LTD – Protein LHCP TRANSLOCATION DEFECT in Oryza sativa

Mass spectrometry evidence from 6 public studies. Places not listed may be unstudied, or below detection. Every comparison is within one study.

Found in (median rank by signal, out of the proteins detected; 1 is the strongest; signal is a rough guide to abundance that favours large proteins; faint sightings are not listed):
shoot (Oryza sativa with Rhizoctonia solani) | #540 of 4300 (1 study)
shoot | #720 of 4300 (1 study)
seedling | #1600 of 4200 (1 study)
leaf | #1900 of 5200 (4 studies, 190 to 3900)